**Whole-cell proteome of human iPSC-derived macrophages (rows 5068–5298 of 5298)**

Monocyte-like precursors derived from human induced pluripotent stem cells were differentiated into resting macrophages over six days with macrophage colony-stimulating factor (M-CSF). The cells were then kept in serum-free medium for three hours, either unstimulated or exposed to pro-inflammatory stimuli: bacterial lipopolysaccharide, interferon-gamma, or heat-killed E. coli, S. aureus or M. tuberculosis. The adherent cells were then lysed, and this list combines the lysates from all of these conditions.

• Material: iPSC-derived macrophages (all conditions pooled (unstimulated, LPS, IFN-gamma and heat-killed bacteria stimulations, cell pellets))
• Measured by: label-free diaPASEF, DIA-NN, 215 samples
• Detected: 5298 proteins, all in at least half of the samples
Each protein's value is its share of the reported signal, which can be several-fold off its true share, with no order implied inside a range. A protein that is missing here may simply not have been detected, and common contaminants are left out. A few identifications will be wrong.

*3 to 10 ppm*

• ABHD3
• ACAD10
• ACTR8
• ADCK5
• AKAP1
• ANXA8L1
• APOBEC3G
• ARB2A
• ARHGAP15
• ARL4C
• ARSD
• ATG13
• ATG4A
• ATP2B3
• ATP8B4
• ATXN1
• AXL
• BAG2
• BASP1
• BLTP2
• C11orf68
• C1GALT1C1
• C1orf122
• CA13
• CALCOCO2
• CARD8
• CASP5
• CCDC28A
• CDK13
• CES2
• CHURC1
• CLCN3
• CLYBL
• CMIP
• CMKLR1
• CTCF
• CUEDC1
• DCAF13
• DCUN1D3
• DDX28
• DDX59
• DENND5A
• DHRS3
• DHX57
• DISC1
• DOCK9
• DUSP1
• DYRK1A
• ECD
• EHMT1
• ERAL1
• ERH
• ETNK1
• ETV3
• FABP4
• FADS2
• FBXW5
• FEM1B
• FPGS
• FRMD4B
• FUT8
• GABARAPL1
• GCNT1
• GDAP1
• GIMAP6
• GNG5
• GPATCH8
• GPN1
• GPR180
• GRK6
• GSTCD
• HAUS6
• HEATR6
• HERC1
• HIGD2A
• IL17RA
• IL3RA
• IL6
• INTS4
• IRAG2
• ITFG1
• ITPKC
• JAK2
• KCTD10
• KDELR1
• KDM1B
• KDM5C
• KDM6A
• KRT7
• LDLR
• LIMD2
• LIN7C
• LMBRD1
• LY96
• MAP1B
• MAP2K7
• MAPK7
• MBD3
• MBD4
• MED12
• MEN1
• MFSD10
• MIB1
• MPZL1
• MRPL30
• MRPL51
• MTPAP
• NAALAD2
• NANP
• NDC1
• NEDD1
• NNMT
• NOC2L
• NOTCH2
• P2RX7
• PCBD2
• PCDHA6
• PCID2
• PDE1B
• PHACTR2
• PHF21A
• PHLDB1
• PICK1
• PID1
• PIK3CA
• PLEKHM1
• PLXNC1
• PMF1
• POLR3A
• PPAN
• PREPL
• PRIM2
• PRPF39
• PTDSS2
• PTMA
• PTRH1
• PVALB
• PYCR3
• RASAL1
• RCBTB2
• RFC1
• RILP
• RILPL1
• RINT1
• RIOK2
• RIT1
• RRAGB
• RUFY2
• RUNX1
• SBF2
• SBNO1
• SCARF1
• SCO2
• SDF4
• SEC14L1
• SELENOS
• SERPINE1
• SETDB1
• SFXN4
• SH3BP5L
• SHCBP1
• SLC16A1
• SLC25A35
• SLC25A40
• SLC2A3
• SLC30A5
• SLC31A1
• SLC9A1
• SLMAP
• SMG1
• SNX10
• SP2
• SPIRE1
• SRGAP1
• SRXN1
• SSU72
• ST7
• SUFU
• SUMO3
• SUN1
• TAF5
• TBC1D7
• TBC1D8
• TCAF2
• TDG
• TEX261
• TIMP2
• TLN2
• TRAF3
• TRAF3IP2
• TRIM14
• TTC7B
• TTC9
• TTC9C
• TTF2
• TXNIP
• UAP1
• UBE2A
• UBE2B
• UBR1
• UHRF1
• USP3
• USP32
• UXS1
• VIRMA
• XPA
• YEATS4
• ZNF281
• ZNF687
• ZWILCH

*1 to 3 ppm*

• ADCK1
• ALAS1
• DMAC2
• DPH2
• INTS3
• KDM4B
• LAMB1
• MCUR1
• MINK1
• NCAPG
• NCOA3
• ORAI1
• PEX3
• PRXL2B
• PTP4A2
• RNF170
• ROMO1
• SCAF8
• TBC1D22B
• TYMS

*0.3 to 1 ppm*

• N4BP2